## Rattus norvegicus Tmppe – Transmembrane protein with metallophosphoesterase domain

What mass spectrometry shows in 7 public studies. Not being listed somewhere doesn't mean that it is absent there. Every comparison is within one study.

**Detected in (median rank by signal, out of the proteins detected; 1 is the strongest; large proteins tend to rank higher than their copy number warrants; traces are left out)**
  kidney tubules — no. 2700 of 5900 (1 study)
  glomerulus — no. 2900 of 6200 (1 study)
  lung — no. 3300 of 7600 (2 studies, 2900 to 3800)
  kidney — no. 3100 of 6200 (2 studies, 2900 to 3300)
  submandibular gland — no. 2800 of 4700 (1 study)
  bone marrow mesenchymal stromal cells — no. 4300 of 7300 (1 study)
  INS-1E cells — no. 6700 of 10000 (1 study)

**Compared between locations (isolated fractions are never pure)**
  membrane fraction vs total lysate, in Rattus norvegicus INS-1E cells: 2.1-fold higher (n=3)